== Uncharacterized protein (CHLRE_13g567600v5), Chlamydomonas reinhardtii ==

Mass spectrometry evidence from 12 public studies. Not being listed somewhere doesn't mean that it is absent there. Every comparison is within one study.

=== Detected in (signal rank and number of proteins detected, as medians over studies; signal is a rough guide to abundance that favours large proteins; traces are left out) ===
• cultured cells | rank 460 of 2700 (10 studies, middle half 280 to 700)

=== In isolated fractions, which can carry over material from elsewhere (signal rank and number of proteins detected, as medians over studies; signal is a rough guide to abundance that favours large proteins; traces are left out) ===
• cultured cells, thylakoid membranes | rank 160 of 1300 (1 study)
• cultured cells, thylakoids | rank 440 of 2200 (1 study)